Title: Insulin-like growth factor-binding protein 1 (Igfbp1), Mus musculus

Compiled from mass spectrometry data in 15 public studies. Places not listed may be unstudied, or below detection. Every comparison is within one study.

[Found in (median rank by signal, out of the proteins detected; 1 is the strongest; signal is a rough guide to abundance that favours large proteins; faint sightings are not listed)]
- blood plasma (Mus musculus with Candida albicans) — rank 150 of 450 (1 study)
- Hepa 1-6 cells — rank 890 of 4500 (1 study)
- urine — rank 660 of 2000 (1 study)
- blood serum — rank 460 of 790 (2 studies, 340 to 580)
- hepatocytes — rank 2600 of 7100 (2 studies, 1500 to 3700)

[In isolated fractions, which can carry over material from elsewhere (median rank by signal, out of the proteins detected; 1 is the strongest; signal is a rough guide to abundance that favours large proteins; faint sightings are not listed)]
- primary hepatocytes, culture medium — rank 49 of 2900 (1 study)
- reprogrammed hepatocytes, culture medium — rank 130 of 1700 (1 study)

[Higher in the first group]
- LPS (3 h) vs saline — top7-abundant-protein-depleted plasma of C57BL/6J mice — 17-fold (n=3)
- LPS (4 h) vs saline — top7-abundant-protein-depleted plasma of C57BL/6J mice — 18-fold (n=3)
- DEN-induced tumor vs saline-treated liver — mitochondria isolated from liver of adult C3H/HeJ mice — 11-fold (n=8)
- DEN-induced tumor vs nontumor tissue of DEN-treated mice — mitochondria isolated from liver of adult C3H/HeJ mice — 5.7-fold (n=9)
- CCl4 vs olive oil control — liver of male C57BL/6 mice — 3.5-fold (n=3)
- 24 h 2D culture of primary hepatocytes vs whole liver — primary hepatocytes isolated from liver of adult male C57BL/6NTac mice and 2D-cultured vs liver of adult male C57BL/6NTac mice — quantified only in Cultured 24 h (n=8)
- CAG-TFAM overexpression vs control — skeletal muscle of C57BL/6N mice — 5.7-fold (n=4)
- proximal tubule megalin deletion vs Cre-negative control, before cardiac arrest and CPR — 24 h urine collections from adult LRP2(fl/fl);apoE-Cre mice — 11-fold (n=2)

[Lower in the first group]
- NPLC0393 vs no NPLC0393, both with CCl4 — liver of male C57BL/6 mice — 3.1-fold (n=3)

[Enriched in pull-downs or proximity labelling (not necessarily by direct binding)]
- LysoTag (L+) lysosome IP vs control (L-) IP — lysosome immunoprecipitates from liver of adult mice — 75-fold (n=3)